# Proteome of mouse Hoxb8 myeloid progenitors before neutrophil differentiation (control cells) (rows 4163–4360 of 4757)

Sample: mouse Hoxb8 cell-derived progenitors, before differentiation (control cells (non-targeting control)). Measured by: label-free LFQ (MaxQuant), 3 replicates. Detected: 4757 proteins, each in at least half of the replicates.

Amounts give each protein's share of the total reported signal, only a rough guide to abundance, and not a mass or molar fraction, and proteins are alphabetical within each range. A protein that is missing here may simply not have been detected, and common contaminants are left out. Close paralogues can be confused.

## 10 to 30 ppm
{"Gene name": "1600014C10Rik", "Protein id": "Q8WUR0", "Description": "Protein C19orf12 homolog"}
{"Gene name": "Abcb1a", "Protein id": "P21447", "Description": "ATP-dependent translocase ABCB1"}
{"Gene name": "Acad10", "Protein id": "Q8K370", "Description": "Acyl-CoA dehydrogenase family member 10"}
{"Gene name": "Acot8", "Protein id": "P58137", "Description": "Acyl-coenzyme A thioesterase 8"}
{"Gene name": "Acox1", "Protein id": "Q9R0H0", "Description": "Peroxisomal acyl-coenzyme A oxidase 1"}
{"Gene name": "Acsf2", "Protein id": "Q8VCW8", "Description": "Medium-chain acyl-CoA ligase ACSF2, mitochondrial"}
{"Gene name": "Acss2", "Protein id": "Q9QXG4", "Description": "Acetyl-coenzyme A synthetase, cytoplasmic"}
{"Gene name": "Actr8", "Protein id": "Q8R2S9", "Description": "Actin-related protein 8"}
{"Gene name": "Add3", "Protein id": "A0A494B9K4", "Description": "Adducin 3"}
{"Gene name": "Akap9", "Protein id": "Q70FJ1", "Description": "A-kinase anchor protein 9"}
{"Gene name": "Akt2", "Protein id": "Q60823", "Description": "RAC-beta serine/threonine-protein kinase"}
{"Gene name": "Apoo", "Protein id": "Q9DCZ4", "Description": "MICOS complex subunit Mic26"}
{"Gene name": "Araf", "Protein id": "P04627", "Description": "Serine/threonine-protein kinase A-Raf"}
{"Gene name": "Arfrp1", "Protein id": "Q8BXL7", "Description": "ADP-ribosylation factor-related protein 1"}
{"Gene name": "Armt1", "Protein id": "A6H630", "Description": "Damage-control phosphatase ARMT1"}
{"Gene name": "Atf7ip", "Protein id": "Q7TT18", "Description": "Activating transcription factor 7-interacting protein 1"}
{"Gene name": "Atp11b", "Protein id": "Q6DFW5", "Description": "Phospholipid-transporting ATPase IF"}
{"Gene name": "Atp11c", "Protein id": "Q9QZW0", "Description": "Phospholipid-transporting ATPase 11C"}
{"Gene name": "Atp1a3", "Protein id": "Q6PIC6", "Description": "Sodium/potassium-transporting ATPase subunit alpha-3"}
{"Gene name": "Baz2a", "Protein id": "Q91YE5", "Description": "Bromodomain adjacent to zinc finger domain protein 2A"}
{"Gene name": "Bcas3", "Protein id": "Q8CCN5", "Description": "BCAS3 microtubule associated cell migration factor"}
{"Gene name": "Bckdhb", "Protein id": "Q6P3A8", "Description": "2-oxoisovalerate dehydrogenase subunit beta, mitochondrial"}
{"Gene name": "Bet1", "Protein id": "O35623", "Description": "BET1 homolog"}
{"Gene name": "Bptf", "Protein id": "E9Q6A7", "Description": "Bromodomain PHD finger transcription factor"}
{"Gene name": "Brap", "Protein id": "Q99MP8", "Description": "BRCA1-associated protein"}
{"Gene name": "Cbx4", "Protein id": "O55187", "Description": "E3 SUMO-protein ligase CBX4"}
{"Gene name": "Cd81", "Protein id": "P35762", "Description": "CD81 antigen"}
{"Gene name": "Cdk13", "Protein id": "Q69ZA1", "Description": "Cyclin-dependent kinase 13"}
{"Gene name": "Cdk17/Cdk18", "Protein id": "Q8K0D0", "Description": "Cyclin-dependent kinase 17"}
{"Gene name": "Cdk5", "Protein id": "P49615", "Description": "Cyclin-dependent kinase 5"}
{"Gene name": "Cdyl", "Protein id": "Q9WTK2", "Description": "Chromodomain Y-like protein"}
{"Gene name": "Cebpa", "Protein id": "P53566", "Description": "CCAAT/enhancer-binding protein alpha"}
{"Gene name": "Cenpc", "Protein id": "P49452", "Description": "Centromere protein C"}
{"Gene name": "Cenpf", "Protein id": "E9Q3P4", "Description": "Centromere protein F"}
{"Gene name": "Cenpk", "Protein id": "Q9ESN5", "Description": "Centromere protein K"}
{"Gene name": "Ckap2l", "Protein id": "Q7TS74", "Description": "Cytoskeleton-associated protein 2-like"}
{"Gene name": "Cnnm4", "Protein id": "Q69ZF7", "Description": "Metal transporter CNNM4"}
{"Gene name": "Cnot4", "Protein id": "Q8BT14", "Description": "CCR4-NOT transcription complex subunit 4"}
{"Gene name": "Cnot6l", "Protein id": "Q8VEG6", "Description": "CCR4-NOT transcription complex subunit 6-like"}
{"Gene name": "Cnp", "Protein id": "P16330", "Description": "2',3'-cyclic-nucleotide 3'-phosphodiesterase"}
{"Gene name": "Cox17", "Protein id": "P56394", "Description": "Cytochrome c oxidase copper chaperone"}
{"Gene name": "Cxcr4", "Protein id": "P70658", "Description": "C-X-C chemokine receptor type 4"}
{"Gene name": "Cyb5r1", "Protein id": "Q9DB73", "Description": "NADH-cytochrome b5 reductase 1"}
{"Gene name": "Cyth4", "Protein id": "Q80YW0", "Description": "Cytohesin-4"}
{"Gene name": "Ddrgk1", "Protein id": "Q80WW9", "Description": "DDRGK domain-containing protein 1"}
{"Gene name": "Derl1", "Protein id": "Q99J56", "Description": "Derlin-1"}
{"Gene name": "Dnttip1", "Protein id": "Q99LB0", "Description": "Deoxynucleotidyltransferase terminal-interacting protein 1"}
{"Gene name": "Dok2", "Protein id": "O70469", "Description": "Docking protein 2"}
{"Gene name": "Ecd", "Protein id": "Q9CS74", "Description": "Protein ecdysoneless homolog"}
{"Gene name": "Edem3", "Protein id": "Q2HXL6", "Description": "ER degradation-enhancing alpha-mannosidase-like protein 3"}
{"Gene name": "Efr3a", "Protein id": "Q8BG67", "Description": "Protein EFR3 homolog A"}
{"Gene name": "Eif2ak4", "Protein id": "Q9QZ05", "Description": "eIF-2-alpha kinase GCN2"}
{"Gene name": "Elf2", "Protein id": "Q9JHC9", "Description": "ETS-related transcription factor Elf-2"}
{"Gene name": "Ell", "Protein id": "O08856", "Description": "RNA polymerase II elongation factor ELL"}
{"Gene name": "Emc10", "Protein id": "Q3TAS6", "Description": "ER membrane protein complex subunit 10"}
{"Gene name": "Erich6b", "Protein id": "A0A571BEV3", "Description": "Glutamate rich 6B"}
{"Gene name": "Fam177a1", "Protein id": "Q8BR63", "Description": "Protein FAM177A1"}
{"Gene name": "Fbxl8", "Protein id": "Q8CIG9", "Description": "F-box/LRR-repeat protein 8"}
{"Gene name": "Fcf1", "Protein id": "Q9CTH6", "Description": "rRNA-processing protein FCF1 homolog"}
{"Gene name": "Fhod1", "Protein id": "Q6P9Q4", "Description": "FH1/FH2 domain-containing protein 1"}
{"Gene name": "Firrm", "Protein id": "Q3TQQ9", "Description": "FIGNL1-interacting regulator of recombination and mitosis"}
{"Gene name": "Flot1", "Protein id": "O08917", "Description": "Flotillin-1"}
{"Gene name": "Foxred1", "Protein id": "Q3TQB2", "Description": "FAD-dependent oxidoreductase domain-containing protein 1"}
{"Gene name": "Fsaf1", "Protein id": "Q8CIL4", "Description": "40S small subunit processome assembly factor 1"}
{"Gene name": "Fto", "Protein id": "Q8BGW1", "Description": "Alpha-ketoglutarate-dependent dioxygenase FTO"}
{"Gene name": "Fuca2", "Protein id": "Q99KR8", "Description": "Plasma alpha-L-fucosidase"}
{"Gene name": "Galc", "Protein id": "P54818", "Description": "Galactocerebrosidase"}
{"Gene name": "Gatb", "Protein id": "Q99JT1", "Description": "Glutamyl-tRNA(Gln) amidotransferase subunit B, mitochondrial"}
{"Gene name": "Gbe1", "Protein id": "Q9D6Y9", "Description": "1,4-alpha-glucan-branching enzyme"}
{"Gene name": "Ggps1", "Protein id": "Q9WTN0", "Description": "Geranylgeranyl pyrophosphate synthase"}
{"Gene name": "Gimap3/Gimap5", "Protein id": "Q99MI6", "Description": "GTPase IMAP family member 3"}
{"Gene name": "Gimap8", "Protein id": "Q75N62", "Description": "GTPase IMAP family member 8"}
{"Gene name": "Gpatch4", "Protein id": "Q3TFK5", "Description": "G patch domain-containing protein 4"}
{"Gene name": "Gtf3c2", "Protein id": "Q8BL74", "Description": "General transcription factor 3C polypeptide 2"}
{"Gene name": "H2-T23", "Protein id": "P06339", "Description": "H-2 class I histocompatibility antigen, D-37 alpha chain"}
{"Gene name": "Hacl1", "Protein id": "Q9QXE0", "Description": "2-hydroxyacyl-CoA lyase 1"}
{"Gene name": "Hjurp", "Protein id": "Q6PG16", "Description": "Holliday junction recognition protein"}
{"Gene name": "Ifi35", "Protein id": "Q9D8C4", "Description": "Interferon-induced 35 kDa protein homolog"}
{"Gene name": "Ifih1", "Protein id": "Q8R5F7", "Description": "Interferon-induced helicase C domain-containing protein 1"}
{"Gene name": "Ifngr1", "Protein id": "P15261", "Description": "Interferon gamma receptor 1"}
{"Gene name": "Irf2bpl", "Protein id": "Q8K3X4", "Description": "Probable E3 ubiquitin-protein ligase IRF2BPL"}
{"Gene name": "Kbtbd4", "Protein id": "Q8R179", "Description": "Kelch repeat and BTB domain-containing protein 4"}
{"Gene name": "Kdelr2/Kdelr1", "Protein id": "Q9CQM2", "Description": "ER lumen protein-retaining receptor 2"}
{"Gene name": "Kif13b", "Protein id": "A0A286YCV9", "Description": "Kinesin-like protein"}
{"Gene name": "Lancl1", "Protein id": "O89112", "Description": "Glutathione S-transferase LANCL1"}
{"Gene name": "Lemd3", "Protein id": "Q9WU40", "Description": "Inner nuclear membrane protein Man1"}
{"Gene name": "Lman2l", "Protein id": "P59481", "Description": "VIP36-like protein"}
{"Gene name": "Lpcat4", "Protein id": "Q6NVG1", "Description": "Lysophospholipid acyltransferase LPCAT4"}
{"Gene name": "Lpgat1", "Protein id": "Q91YX5", "Description": "Acyl-CoA:lysophosphatidylglycerol acyltransferase 1"}
{"Gene name": "Lrrc41", "Protein id": "Q8K1C9", "Description": "Leucine-rich repeat-containing protein 41"}
{"Gene name": "Lsm1", "Protein id": "Q8VC85", "Description": "U6 snRNA-associated Sm-like protein LSm1"}
{"Gene name": "Mau2", "Protein id": "Q9D2X5", "Description": "MAU2 chromatid cohesion factor homolog"}
{"Gene name": "Med1", "Protein id": "Q925J9", "Description": "Mediator of RNA polymerase II transcription subunit 1"}
{"Gene name": "Mettl6", "Protein id": "Q8BVH9", "Description": "tRNA N(3)-cytidine methyltransferase METTL6"}
{"Gene name": "Mindy1", "Protein id": "Q76LS9", "Description": "Ubiquitin carboxyl-terminal hydrolase MINDY-1"}
{"Gene name": "Mospd2", "Protein id": "Q9CWP6", "Description": "Motile sperm domain-containing protein 2"}
{"Gene name": "Mpdu1", "Protein id": "Q9R0Q9", "Description": "Mannose-P-dolichol utilization defect 1 protein"}
{"Gene name": "Mrpl20", "Protein id": "Q9CQL4", "Description": "Large ribosomal subunit protein bL20m"}
{"Gene name": "Mtg1", "Protein id": "Q8R2R6", "Description": "Mitochondrial ribosome-associated GTPase 1"}
{"Gene name": "Mtmr9", "Protein id": "Q9Z2D0", "Description": "Myotubularin-related protein 9"}
{"Gene name": "Naip2", "Protein id": "Q9QUK4", "Description": "Baculoviral IAP repeat-containing protein 1b"}
{"Gene name": "Ncoa2", "Protein id": "Q61026", "Description": "Nuclear receptor coactivator 2"}
{"Gene name": "Nfatc2ip", "Protein id": "O09130", "Description": "NFATC2-interacting protein"}
{"Gene name": "Nkiras2", "Protein id": "Q9CR56", "Description": "NF-kappa-B inhibitor-interacting Ras-like protein 2"}
{"Gene name": "Nkrf", "Protein id": "Q8BY02", "Description": "NF-kappa-B-repressing factor"}
{"Gene name": "Nmnat1", "Protein id": "Q9EPA7", "Description": "Nicotinamide/nicotinic acid mononucleotide adenylyltransferase 1"}
{"Gene name": "Nqo2", "Protein id": "Q9JI75", "Description": "Ribosyldihydronicotinamide dehydrogenase [quinone]"}
{"Gene name": "Nt5c3a", "Protein id": "Q9D020", "Description": "Cytosolic 5'-nucleotidase 3A"}
{"Gene name": "Nudt9", "Protein id": "Q8BVU5", "Description": "ADP-ribose pyrophosphatase, mitochondrial"}
{"Gene name": "Osbpl11", "Protein id": "Q8CI95", "Description": "Oxysterol-binding protein-related protein 11"}
{"Gene name": "Oxnad1", "Protein id": "Q8VE38", "Description": "Oxidoreductase NAD-binding domain-containing protein 1"}
{"Gene name": "Patz1", "Protein id": "Q5NBY9", "Description": "POZ (BTB) and AT hook-containing zinc finger 1"}
{"Gene name": "Pdcd2l", "Protein id": "Q8C5N5", "Description": "Programmed cell death protein 2-like"}
{"Gene name": "Pdia5", "Protein id": "Q921X9", "Description": "Protein disulfide-isomerase A5"}
{"Gene name": "Pecr", "Protein id": "Q99MZ7", "Description": "Peroxisomal trans-2-enoyl-CoA reductase"}
{"Gene name": "Pex39", "Protein id": "Q9D727", "Description": "Peroxisomal biogenesis factor 39"}
{"Gene name": "Pfkfb4", "Protein id": "Q6DTY7", "Description": "6-phosphofructo-2-kinase/fructose-2,6-bisphosphatase 4"}
{"Gene name": "Pgm3", "Protein id": "Q9CYR6", "Description": "Phosphoacetylglucosamine mutase"}
{"Gene name": "Pi4kb", "Protein id": "Q8BKC8", "Description": "Phosphatidylinositol 4-kinase beta"}
{"Gene name": "Pkn2", "Protein id": "Q8BWW9", "Description": "Serine/threonine-protein kinase N2"}
{"Gene name": "Plaur", "Protein id": "P35456", "Description": "Urokinase plasminogen activator surface receptor"}
{"Gene name": "Plod1", "Protein id": "Q9R0E2", "Description": "Procollagen-lysine,2-oxoglutarate 5-dioxygenase 1"}
{"Gene name": "Pnpla2", "Protein id": "Q8BJ56", "Description": "Patatin-like phospholipase domain-containing protein 2"}
{"Gene name": "Polr1f", "Protein id": "Q78WZ7", "Description": "DNA-directed RNA polymerase I subunit RPA43"}
{"Gene name": "Polr1g", "Protein id": "Q76KJ5", "Description": "DNA-directed RNA polymerase I subunit RPA34"}
{"Gene name": "Pop4", "Protein id": "Q9CR08", "Description": "Ribonuclease P protein subunit p29"}
{"Gene name": "Psme4", "Protein id": "Q5SSW2", "Description": "Proteasome activator complex subunit 4"}
{"Gene name": "Psph", "Protein id": "Q99LS3", "Description": "Phosphoserine phosphatase"}
{"Gene name": "Ptdss2", "Protein id": "Q9Z1X2", "Description": "Phosphatidylserine synthase 2"}
{"Gene name": "Q91WE4", "Protein id": "Q91WE4", "Description": "UPF0729 protein C18orf32 homolog"}
{"Gene name": "Qsox2", "Protein id": "Q3TMX7", "Description": "Sulfhydryl oxidase 2"}
{"Gene name": "Rabl3", "Protein id": "Q9D4V7", "Description": "Rab-like protein 3"}
{"Gene name": "Racgap1", "Protein id": "Q9WVM1", "Description": "Rac GTPase-activating protein 1"}
{"Gene name": "Ralgapb", "Protein id": "Q8BQZ4", "Description": "Ral GTPase-activating protein subunit beta"}
{"Gene name": "Rap2b", "Protein id": "P61226", "Description": "Ras-related protein Rap-2b"}
{"Gene name": "Rbm33", "Protein id": "Q9CXK9", "Description": "RNA-binding protein 33"}
{"Gene name": "Rint1", "Protein id": "Q8BZ36", "Description": "RAD50-interacting protein 1"}
{"Gene name": "Riok3", "Protein id": "Q9DBU3", "Description": "Serine/threonine-protein kinase RIO3"}
{"Gene name": "Rmdn1", "Protein id": "Q9DCV4", "Description": "Regulator of microtubule dynamics protein 1"}
{"Gene name": "Rnf214", "Protein id": "Q8BFU3", "Description": "RING finger protein 214"}
{"Gene name": "Rock1", "Protein id": "P70335", "Description": "Rho-associated protein kinase 1"}
{"Gene name": "Rpp40", "Protein id": "Q8R1F9", "Description": "Ribonuclease P protein subunit p40"}
{"Gene name": "Rrp36", "Protein id": "Q3UFY0", "Description": "Ribosomal RNA processing protein 36 homolog"}
{"Gene name": "Sbf1", "Protein id": "Q6ZPE2", "Description": "Myotubularin-related protein 5"}
{"Gene name": "Sc5d", "Protein id": "O88822", "Description": "Lathosterol oxidase"}
{"Gene name": "Scaf1", "Protein id": "Q5U4C3", "Description": "Splicing factor, arginine/serine-rich 19"}
{"Gene name": "Scd2", "Protein id": "P13011", "Description": "Stearoyl-CoA desaturase 2"}
{"Gene name": "Scyl2", "Protein id": "Q8CFE4", "Description": "SCY1-like protein 2"}
{"Gene name": "Scyl3", "Protein id": "Q9DBQ7", "Description": "Protein-associating with the carboxyl-terminal domain of ezrin"}
{"Gene name": "Selenbp1/Selenbp2", "Protein id": "P17563", "Description": "Methanethiol oxidase"}
{"Gene name": "Setd2", "Protein id": "E9Q5F9", "Description": "Histone-lysine N-methyltransferase SETD2"}
{"Gene name": "Sgk3", "Protein id": "Q9ERE3", "Description": "Serine/threonine-protein kinase Sgk3"}
{"Gene name": "Sirt7", "Protein id": "Q8BKJ9", "Description": "NAD-dependent protein deacetylase sirtuin-7"}
{"Gene name": "Slc16a3", "Protein id": "P57787", "Description": "Monocarboxylate transporter 4"}
{"Gene name": "Slc38a10", "Protein id": "Q5I012", "Description": "Solute carrier family 38 member 10"}
{"Gene name": "Slc39a11", "Protein id": "Q8BWY7", "Description": "Zinc transporter ZIP11"}
{"Gene name": "Slc43a3", "Protein id": "A2AVZ9", "Description": "Equilibrative nucleobase transporter 1"}
{"Gene name": "Smg1", "Protein id": "Q8BKX6", "Description": "Serine/threonine-protein kinase SMG1"}
{"Gene name": "Smg8", "Protein id": "Q8VE18", "Description": "Nonsense-mediated mRNA decay factor SMG8"}
{"Gene name": "Snip1", "Protein id": "Q8BIZ6", "Description": "Smad nuclear-interacting protein 1"}
{"Gene name": "Snx30", "Protein id": "Q8CE50", "Description": "Sorting nexin-30"}
{"Gene name": "Sp140", "Protein id": "Q6NSQ5", "Description": "Sp140 nuclear body protein"}
{"Gene name": "St3gal1", "Protein id": "P54751", "Description": "CMP-N-acetylneuraminate-beta-galactosamide-alpha-2,3-sialyltransferase 1"}
{"Gene name": "Stim2", "Protein id": "P83093", "Description": "Stromal interaction molecule 2"}
{"Gene name": "Suv39h1", "Protein id": "O54864", "Description": "Histone-lysine N-methyltransferase SUV39H1"}
{"Gene name": "Taf5", "Protein id": "Q8C092", "Description": "Transcription initiation factor TFIID subunit 5"}
{"Gene name": "Taf5l", "Protein id": "Q91WQ5", "Description": "TAF5-like RNA polymerase II p300/CBP-associated factor-associated factor 65 kDa subunit 5L"}
{"Gene name": "Taf7", "Protein id": "Q9R1C0", "Description": "Transcription initiation factor TFIID subunit 7"}
{"Gene name": "Tapbpl", "Protein id": "Q8VD31", "Description": "Tapasin-related protein"}
{"Gene name": "Tarbp2", "Protein id": "P97473", "Description": "RISC-loading complex subunit TARBP2"}
{"Gene name": "Tars3", "Protein id": "Q8BLY2", "Description": "Threonine--tRNA ligase 2, cytoplasmic"}
{"Gene name": "Tcf12", "Protein id": "Q61286", "Description": "Transcription factor 12"}
{"Gene name": "Tdrd3", "Protein id": "Q91W18", "Description": "Tudor domain-containing protein 3"}
{"Gene name": "Tgoln1/Tgoln2", "Protein id": "Q62313", "Description": "Trans-Golgi network integral membrane protein 1"}
{"Gene name": "Thg1l", "Protein id": "Q9CY52", "Description": "Probable tRNA(His) guanylyltransferase"}
{"Gene name": "Timm17b", "Protein id": "Q9Z0V7", "Description": "Mitochondrial import inner membrane translocase subunit Tim17-B"}
{"Gene name": "Tlk2", "Protein id": "O55047", "Description": "Serine/threonine-protein kinase tousled-like 2"}
{"Gene name": "Tmem167a", "Protein id": "Q9CR64", "Description": "Protein kish-A"}
{"Gene name": "Tmem19", "Protein id": "Q91W52", "Description": "Transmembrane protein 19"}
{"Gene name": "Tmem70", "Protein id": "Q921N7", "Description": "Transmembrane protein 70, mitochondrial"}
{"Gene name": "Tmem97", "Protein id": "Q8VD00", "Description": "Sigma intracellular receptor 2"}
{"Gene name": "Tpst2", "Protein id": "O88856", "Description": "Protein-tyrosine sulfotransferase 2"}
{"Gene name": "Traf7", "Protein id": "Q922B6", "Description": "E3 ubiquitin-protein ligase TRAF7"}
{"Gene name": "Trappc4", "Protein id": "Q9ES56", "Description": "Trafficking protein particle complex subunit 4"}
{"Gene name": "Trim56", "Protein id": "Q80VI1", "Description": "E3 ubiquitin-protein ligase TRIM56"}
{"Gene name": "Ttpal", "Protein id": "Q9D3D0", "Description": "Alpha-tocopherol transfer protein-like"}
{"Gene name": "Tut7", "Protein id": "Q5BLK4", "Description": "Terminal uridylyltransferase 7"}
{"Gene name": "Uap1", "Protein id": "Q91YN5", "Description": "UDP-N-acetylhexosamine pyrophosphorylase"}
{"Gene name": "Ube2j1", "Protein id": "Q9JJZ4", "Description": "Ubiquitin-conjugating enzyme E2 J1"}
{"Gene name": "Ube3c", "Protein id": "Q80U95", "Description": "Ubiquitin-protein ligase E3C"}
{"Gene name": "Uhrf2", "Protein id": "Q7TMI3", "Description": "E3 ubiquitin-protein ligase UHRF2"}
{"Gene name": "Uxt", "Protein id": "Q9WTZ0", "Description": "Protein UXT"}
{"Gene name": "Vps26c", "Protein id": "O35075", "Description": "Vacuolar protein sorting-associated protein 26C"}
{"Gene name": "Vps45", "Protein id": "P97390", "Description": "Vacuolar protein sorting-associated protein 45"}
{"Gene name": "Vps51", "Protein id": "Q3UVL4", "Description": "Vacuolar protein sorting-associated protein 51 homolog"}
{"Gene name": "Znf280d", "Protein id": "Q68FE8", "Description": "Zinc finger protein 280D"}
{"Gene name": "Znf512", "Protein id": "Q69Z99", "Description": "Zinc finger protein 512"}
{"Gene name": "Zyg11b", "Protein id": "Q3UFS0", "Description": "Protein zyg-11 homolog B"}